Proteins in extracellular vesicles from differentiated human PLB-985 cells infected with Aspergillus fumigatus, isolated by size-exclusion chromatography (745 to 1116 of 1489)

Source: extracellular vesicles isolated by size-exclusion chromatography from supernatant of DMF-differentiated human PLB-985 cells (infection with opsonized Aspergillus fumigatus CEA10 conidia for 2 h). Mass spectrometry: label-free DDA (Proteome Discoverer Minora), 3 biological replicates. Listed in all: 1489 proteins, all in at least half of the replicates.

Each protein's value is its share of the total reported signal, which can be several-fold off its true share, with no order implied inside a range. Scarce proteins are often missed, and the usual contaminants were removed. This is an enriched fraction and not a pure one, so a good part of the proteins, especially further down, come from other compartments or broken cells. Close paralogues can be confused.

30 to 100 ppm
ACAT1, Acetyl-CoA acetyltransferase, mitochondrial
ACO2, Aconitate hydratase, mitochondrial
ACP1, Low molecular weight phosphotyrosine protein phosphatase
ACTR1A, Alpha-centractin
ADH5, Alcohol dehydrogenase class-3
AGTRAP, Type-1 angiotensin II receptor-associated protein
ALCAM, CD166 antigen
ANTXR2, Anthrax toxin receptor 2
AP1B1, AP-1 complex subunit beta-1
AP2S1, AP complex subunit sigma
ARHGAP45, Rho GTPase-activating protein 45
ARRB1, Beta-arrestin-1
ATP5PO, ATP synthase peripheral stalk subunit OSCP, mitochondrial
ATP6V1G1, V-type proton ATPase subunit G 1
BPI, Bactericidal permeability-increasing protein
BUB3, Mitotic checkpoint protein BUB3
CACYBP, Calcyclin-binding protein
CD300LF, CMRF35-like molecule 1
CHMP2B, Charged multivesicular body protein 2b
CKMT1A, Creatine kinase U-type, mitochondrial
CMTM6, CKLF-like MARVEL transmembrane domain-containing protein 6
COLGALT1, Procollagen galactosyltransferase 1
COPB2, Coatomer subunit beta'
CSNK2A1, Casein kinase II subunit alpha
CTDSP1, Protein-serine/threonine phosphatase
CXCR4, C-X-C chemokine receptor type 4
DBNL, Drebrin-like protein
DDX3X, ATP-dependent RNA helicase DDX3X
DHRS7, Dehydrogenase/reductase SDR family member 7
DLD, Dihydrolipoyl dehydrogenase, mitochondrial
DNAJA1, DnaJ homolog subfamily A member 1
DNAJB11, DnaJ homolog subfamily B member 11
DNAJC3, DnaJ homolog subfamily C member 3
DOCK8, Dedicator of cytokinesis protein 8
EEF1B2, Elongation factor 1-beta
EIF2S1, Eukaryotic translation initiation factor 2 subunit 1
EIF2S3, Eukaryotic translation initiation factor 2 subunit 3
EIF3A, Eukaryotic translation initiation factor 3 subunit A
EIF3L, Eukaryotic translation initiation factor 3 subunit L
EIF5B, Eukaryotic translation initiation factor 5B
ERBIN, Erbin
ERH, Enhancer of rudimentary homolog
ESYT1, Extended synaptotagmin-1
FARSB, Phenylalanine--tRNA ligase beta subunit
H3C15, Histone H3.2
HADHA, Enoyl-CoA hydratase
HDGF, Hepatoma-derived growth factor
HLA-C, HLA class I histocompatibility antigen, C alpha chain
HNRNPAB, Heterogeneous nuclear ribonucleoprotein A/B
HSD17B4, Peroxisomal multifunctional enzyme type 2
IDH2, Isocitrate dehydrogenase [NADP], mitochondrial
IGF2BP1, Insulin-like growth factor 2 mRNA-binding protein 1
IGSF8, Immunoglobulin superfamily member 8
KHDRBS1, KH domain-containing, RNA-binding, signal transduction-associated protein 1
LAMTOR1, Ragulator complex protein LAMTOR1
LASP1, LIM and SH3 domain protein 1
LILRB2, Leukocyte immunoglobulin-like receptor subfamily B member 2
LSM6, U6 snRNA-associated Sm-like protein LSm6
LYPLA1, Acyl-protein thioesterase 1
MANF, Mesencephalic astrocyte-derived neurotrophic factor
MITD1, MIT domain-containing protein 1
MYO5A, Unconventional myosin-Va
NADSYN1, Glutamine-dependent NAD(+) synthetase
NAGK, N-acetyl-D-glucosamine kinase
NAP1L1, Nucleosome assembly protein 1-like 1
OTUB1, Ubiquitin thioesterase
OXCT1, Succinyl-CoA:3-ketoacid coenzyme A transferase 1, mitochondrial
PEDS1-UBE2V1, HCG2044781
PEPD, Xaa-Pro dipeptidase
PLAUR, Urokinase plasminogen activator surface receptor
PLCB2, 1-phosphatidylinositol 4,5-bisphosphate phosphodiesterase beta-2
PLEKHO2, Pleckstrin homology domain-containing family O member 2
PPA1, Inorganic pyrophosphatase
PPP2CB, Serine/threonine-protein phosphatase 2A catalytic subunit beta isoform
PRAM1, PML-RARA-regulated adapter molecule 1
PREP, Prolyl endopeptidase
PRMT1, Protein arginine N-methyltransferase 1
PROS1, Vitamin K-dependent protein S
PRPF19, Pre-mRNA-processing factor 19
PRPF8, Pre-mRNA-processing-splicing factor 8
PRSS3P2, Putative trypsin-6
PSMC2, 26S proteasome regulatory subunit 7
PSMC3, 26S proteasome regulatory subunit 6A
PSMD3, 26S proteasome non-ATPase regulatory subunit 3
PSME1, Proteasome activator complex subunit 1
PTPRA, Receptor-type tyrosine-protein phosphatase alpha
PTPRCAP, Protein tyrosine phosphatase receptor type C-associated protein
QDPR, Dihydropteridine reductase
RAB3D, Ras-related protein Rab-3D
RBMX, RNA-binding motif protein, X chromosome
rodA, Class I hydrophobin 1 from Aspergillus fumigatus
RPL22, Large ribosomal subunit protein eL22
RPS15, 40S ribosomal protein S15
RPS15A, 40S ribosomal protein S15a
RPS17, 40S ribosomal protein S17
SACM1L, Phosphatidylinositol-3-phosphatase SAC1
SEPTIN11, Septin
SEPTIN7, Septin
SH3BGRL, Adapter SH3BGRL
SIGLEC9, Sialic acid-binding Ig-like lectin 9
SKAP2, Src kinase-associated phosphoprotein 2
SLC2A5, Solute carrier family 2, facilitated glucose transporter member 5
SLC44A2, Choline transporter-like protein 2
SNRPB, Small nuclear ribonucleoprotein-associated proteins B and B'
SNRPD1, Small nuclear ribonucleoprotein Sm D1
SNRPD3, Small nuclear ribonucleoprotein Sm D3
SRP14, Signal recognition particle 14 kDa protein
SRSF3, Serine/arginine-rich-splicing factor 3
SRSF7, Serine/arginine-rich splicing factor 7
STMN1, Stathmin
TESC, Calcineurin B homologous protein 3
TMED9, Transmembrane emp24 domain-containing protein 9
TNFAIP3, Ubiquitinyl hydrolase 1
TPD52L2, Tumor protein D54
TRIM25, E3 ubiquitin/ISG15 ligase TRIM25
TXNIP, Thioredoxin-interacting protein
UBE2M, NEDD8-conjugating enzyme Ubc12
UPF1, Regulator of nonsense transcripts 1
USP14, Ubiquitin carboxyl-terminal hydrolase 14
VAPA, Vesicle-associated membrane protein-associated protein A
VARS1, Valine--tRNA ligase
VPS29, Vacuolar protein sorting-associated protein 29

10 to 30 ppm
40S, 40S ribosomal protein S15a
ABCE1, ATP-binding cassette sub-family E member 1
ABRACL, Costars family protein ABRACL
ACADM, Medium-chain specific acyl-CoA dehydrogenase, mitochondrial
ADA, Adenosine deaminase
ADK, Adenosine kinase
ADSS2, Adenylosuccinate synthetase isozyme 2
AFUA_1G06390, Elongation factor 1-alpha from Aspergillus fumigatus
AFUA_1G10910, Tubulin beta chain from Aspergillus fumigatus
AFUA_2G13530, Elongation factor 2 from Aspergillus fumigatus
AFUA_8G05320, ATP synthase subunit alpha from Aspergillus fumigatus
AKR1A1, Aldo-keto reductase family 1 member A1
ALDH3B1, Aldehyde dehydrogenase family 3 member B1
ANKRD44, Serine/threonine-protein phosphatase 6 regulatory ankyrin repeat subunit B
AP1G1, AP-1 complex subunit gamma-1
APEX1, DNA repair nuclease/redox regulator APEX1
APOBR, Apolipoprotein B receptor
APOE, Apolipoprotein E
APRT, Adenine phosphoribosyltransferase
ARCN1, Coatomer subunit delta
ARHGAP1, Rho GTPase-activating protein 1
ARHGAP25, Rho GTPase-activating protein 25
ARHGEF1, Rho guanine nucleotide exchange factor 1
ARHGEF6, Rho guanine nucleotide exchange factor 6
ASL, Argininosuccinate lyase
ATL3, Atlastin-3
ATP5F1D, ATP synthase F(1) complex subunit delta, mitochondrial
ATP5ME, ATP synthase F(0) complex subunit e, mitochondrial
AZGP1, Zinc-alpha-2-glycoprotein
BCAT2, Branched-chain-amino-acid aminotransferase
bglA, Probable beta-glucosidase A from Aspergillus fumigatus
BIN2, Bridging integrator 2
BST2, Bone marrow stromal antigen 2
C1QA, Complement C1q subcomponent subunit A
C1R, Complement subcomponent C1r
CAD, Multifunctional protein CAD
CAP1, Adenylyl cyclase-associated protein 1
CAPNS1, Calpain small subunit 1
CAPZA2, F-actin-capping protein subunit alpha-2
CBX3, Chromobox protein homolog 3
CEACAM6, Cell adhesion molecule CEACAM6
CFD, Complement factor D
CHMP1A, Charged multivesicular body protein 1a
CHMP6, Charged multivesicular body protein 6
CLEC12A, C-type lectin domain family 12 member A
CMPK1, UMP-CMP kinase
CNPY3, Protein canopy homolog 3
COPS4, COP9 signalosome complex subunit 4
CORO1B, Coronin-1B
COX4I1, Cytochrome c oxidase subunit 4 isoform 1, mitochondrial
CS, Citrate synthase, mitochondrial
CSNK2A2, Casein kinase II subunit alpha'
CSNK2B, Casein kinase II subunit beta
CSRP1, Cysteine and glycine-rich protein 1
CTSA, Lysosomal protective protein
CYB5R3, NADH-cytochrome b5 reductase 3
CYFIP1, Cytoplasmic FMR1-interacting protein 1
DCTPP1, dCTP pyrophosphatase 1
DDAH2, Putative hydrolase DDAH2
DEF6, Differentially expressed in FDCP 6 homolog
DGKZ, Diacylglycerol kinase zeta
DHX15, ATP-dependent RNA helicase DHX15
DLST, Dihydrolipoyllysine-residue succinyltransferase component of 2-oxoglutarate dehydrogenase complex, mitochondrial
DNPEP, Aspartyl aminopeptidase
ECHS1, Enoyl-CoA hydratase, mitochondrial
ECI1, Enoyl-CoA delta isomerase 1, mitochondrial
ecm33, Protein ecm33 from Aspergillus fumigatus
EDC4, Enhancer of mRNA-decapping protein 4
EEA1, Early endosome antigen 1
EEF1E1-BLOC1S5, EEF1E1-BLOC1S5 readthrough (NMD candidate)
EIF3B, Eukaryotic translation initiation factor 3 subunit B
EIF3C, Eukaryotic translation initiation factor 3 subunit C
EIF3D, Eukaryotic translation initiation factor 3 subunit D
EIF3F, Eukaryotic translation initiation factor 3 subunit F
EIF3J, Eukaryotic translation initiation factor 3 subunit J
EIF4A3, Eukaryotic initiation factor 4A-III
ELAVL1, ELAV-like protein 1
ELMO1, Engulfment and cell motility protein 1
ELOC, Elongin-C
EMB, Embigin
EVI2B, Protein EVI2B
EWSR1, RNA-binding protein EWS
FARSA, Phenylalanine--tRNA ligase alpha subunit
FCGR1A, High affinity immunoglobulin gamma Fc receptor I
FKBP2, Peptidyl-prolyl cis-trans isomerase FKBP2
FLII, Protein flightless-1 homolog
FLOT1, Flotillin
FUBP1, Far upstream element-binding protein 1
FUCA1, Tissue alpha-L-fucosidase
GAA, Lysosomal alpha-glucosidase
GALK1, Galactokinase
GART, Trifunctional purine biosynthetic protein adenosine-3
GAS7, Growth arrest-specific protein 7
GBE1, 1,4-alpha-glucan-branching enzyme
GLRX, Glutaredoxin-1
GRK2, Beta-adrenergic receptor kinase 1
GSPT1, Eukaryotic peptide chain release factor GTP-binding subunit ERF3A
GSTK1, Glutathione S-transferase kappa
H1-10, Histone H1.10
HCLS1, Hematopoietic lineage cell-specific protein
HK2, Hexokinase
HMGA1, High mobility group protein HMG-I/HMG-Y
HNRNPD, Heterogeneous nuclear ribonucleoprotein D0
HNRNPH3, Heterogeneous nuclear ribonucleoprotein H3
HNRNPR, Heterogeneous nuclear ribonucleoprotein R
HPCAL1, Hippocalcin-like protein 1
HPR, Haptoglobin-related protein
HPRT1, Hypoxanthine-guanine phosphoribosyltransferase
HRG, Histidine-rich glycoprotein
HSD17B11, Estradiol 17-beta-dehydrogenase 11
HSD17B12, Very-long-chain 3-oxoacyl-CoA reductase
htb1, Histone H2B from Aspergillus fumigatus
ILK, 59 kDa serine/threonine-protein kinase
IMPA1, Inositol-1-monophosphatase
IPO7, Importin-7
ISOC1, Isochorismatase domain-containing protein 1
KCTD12, BTB/POZ domain-containing protein KCTD12
KIF14, Kinesin-like protein KIF14
KIF4A, Chromosome-associated kinesin KIF4A
KIF5B, Kinesin-1 heavy chain
KYAT3, Kynurenine--oxoglutarate transaminase 3
LAMTOR2, Ragulator complex protein LAMTOR2
LAMTOR4, Late endosomal/lysosomal adaptor and MAPK and MTOR activator 4
LDLR, Low-density lipoprotein receptor
LGALS1, Galectin-1
LGALS9, Galectin-9
LUC7L2, Putative RNA-binding protein Luc7-like 2
MAPK14, Mitogen-activated protein kinase 14
MARCKS, Myristoylated alanine-rich C-kinase substrate
MARK2, Non-specific serine/threonine protein kinase
MARS1, Methionine--tRNA ligase, cytoplasmic
MCM7, DNA replication licensing factor MCM7
MINK1, Misshapen-like kinase 1
MOGS, Mannosyl-oligosaccharide glucosidase
MRI1, Methylthioribose-1-phosphate isomerase
MSRA, Mitochondrial peptide methionine sulfoxide reductase
MYADM, Myeloid-associated differentiation marker
MYO18A, Unconventional myosin-XVIIIa
NAA15, N-alpha-acetyltransferase 15, NatA auxiliary subunit
NACA, Nascent polypeptide-associated complex subunit alpha
NANS, N-acetylneuraminate-9-phosphate synthase
NAP1L4, Nucleosome assembly protein 1-like 4
NINJ1, Ninjurin-1
NIT2, Omega-amidase NIT2
NNT, NAD(P) transhydrogenase, mitochondrial
NOP56, Nucleolar protein 56
NUDC, Nuclear migration protein nudC
NUDT1, Oxidized purine nucleoside triphosphate hydrolase
PADI4, Protein-arginine deiminase type-4
PAFAH1B1, Platelet-activating factor acetylhydrolase IB subunit beta
PAK2, Serine/threonine-protein kinase PAK 2
PARVG, Gamma-parvin
PCBP2, Poly(rC)-binding protein 2
PDHB, Pyruvate dehydrogenase E1 component subunit beta, mitochondrial
PF4, Platelet factor 4
PFDN5, Prefoldin subunit 5
PFKP, ATP-dependent 6-phosphofructokinase, platelet type
PGRMC1, Membrane-associated progesterone receptor component 1
PHB1, Prohibitin 1
PHB2, Prohibitin-2
PIK3R1, Phosphatidylinositol 3-kinase regulatory subunit alpha
PILRA, Paired immunoglobulin-like type 2 receptor alpha
PLEC, Plectin
PLIN3, Perilipin-3
PMM2, Phosphomannomutase 2
PPIL1, Peptidyl-prolyl cis-trans isomerase-like 1
PPP2R2A, Serine/threonine-protein phosphatase 2A 55 kDa regulatory subunit B alpha isoform
PPP3CA, Protein phosphatase 3 catalytic subunit alpha
PPT1, Palmitoyl-protein hydrolase 1
PREX1, Phosphatidylinositol 3,4,5-trisphosphate-dependent Rac exchanger 1 protein
PRKACA, cAMP-dependent protein kinase catalytic subunit alpha
PRKAR1A, cAMP-dependent protein kinase type I-alpha regulatory subunit
PRKCA, Protein kinase C alpha type
PRPS2, Ribose-phosphate pyrophosphokinase 2
PSMB10, Proteasome subunit beta type-10
PSMC1, 26S proteasome regulatory subunit 4
PSMC4, 26S proteasome regulatory subunit 6B
PSMD11, 26S proteasome non-ATPase regulatory subunit 11
PSMD14, 26S proteasome non-ATPase regulatory subunit 14
PTGES3, Prostaglandin E synthase 3
PTRHD1, Putative peptidyl-tRNA hydrolase PTRHD1
RAB18, Ras-related protein Rab-18
RAB1A, Ras-related protein Rab-1A
RAB22A, Ras-related protein Rab-22A
RAB32, Ras-related protein Rab-32
RAB4B, Ras-related protein Rab-4B
RAB5B, Ras-related protein Rab-5B
RAC3, Ras-related C3 botulinum toxin substrate 3
RAD23B, UV excision repair protein RAD23 homolog B
RALY, RNA-binding protein Raly
RANBP1, Ran-specific GTPase-activating protein
RASA2, Ras GTPase-activating protein 2
RCC1, Regulator of chromosome condensation
RER1, Protein RER1
RGS14, Regulator of G-protein signaling 14
RPIA, Ribose-5-phosphate isomerase
RPL37A, Large ribosomal subunit protein eL43
RPL9, 60S ribosomal protein L9
RPN2, Dolichyl-diphosphooligosaccharide--protein glycosyltransferase subunit 2
RPS10, Small ribosomal subunit protein eS10
RPS6KA3, Non-specific serine/threonine protein kinase
RTCB, RNA-splicing ligase RtcB homolog
SAA2-SAA4, SAA2-SAA4 readthrough
SARS1, Seryl-tRNA synthetase
SASH3, SAM and SH3 domain-containing protein 3
SCARB2, Lysosome membrane protein 2
SCP2, Sterol carrier protein 2
SEC22B, Vesicle-trafficking protein SEC22b
SEC62, Translocation protein SEC62
SEPTIN6, Septin-6
SEPTIN9, Septin-9
SIGLEC7, Sialic acid-binding Ig-like lectin 7
SLC12A6, Solute carrier family 12 member 6
SLC25A3, Phosphate carrier protein, mitochondrial
SLC2A1, Solute carrier family 2, facilitated glucose transporter member 1
SLC43A3, Equilibrative nucleobase transporter 1
SLCO4C1, Solute carrier organic anion transporter family member 4C1
SMC3, Structural maintenance of chromosomes protein 3
SNF8, Vacuolar-sorting protein SNF8
SNRPE, Small nuclear ribonucleoprotein E
SNU13, Ribonucloprotein
SORL1, Sortilin-related receptor
SPCS2, Microsomal signal peptidase 25 kDa subunit
SPNS1, Protein spinster homolog 1
SRP72, Signal recognition particle subunit SRP72
SRSF2, Serine/arginine-rich splicing factor 2
STK4, Serine/threonine-protein kinase 4
SUGT1, Protein SGT1 homolog
SUPT16H, FACT complex subunit SPT16
SWAP70, Switch-associated protein 70
SYNCRIP, Heterogeneous nuclear ribonucleoprotein Q
TGOLN2, Trans-Golgi network integral membrane protein 2
THOC6, THO complex subunit 6
THOP1, Thimet oligopeptidase
TIMP1, Metalloproteinase inhibitor 1
TMX1, Thioredoxin-related transmembrane protein 1
TNFAIP2, Tumor necrosis factor alpha-induced protein 2
TOLLIP, Toll-interacting protein
TST, Thiosulfate sulfurtransferase
TXNL1, Thioredoxin-like protein 1
UBA2, SUMO-activating enzyme subunit 2
UNC13D, Protein unc-13 homolog D
UQCRC2, Cytochrome b-c1 complex subunit 2, mitochondrial
USP5, Ubiquitin carboxyl-terminal hydrolase 5
VAMP7, Vesicle-associated membrane protein 7
VAV1, Proto-oncogene vav
VBP1, Prefoldin subunit 3
VDAC2, Outer mitochondrial membrane protein porin 2
VPS25, Vacuolar protein-sorting-associated protein 25
ZDHHC5, Palmitoyltransferase ZDHHC5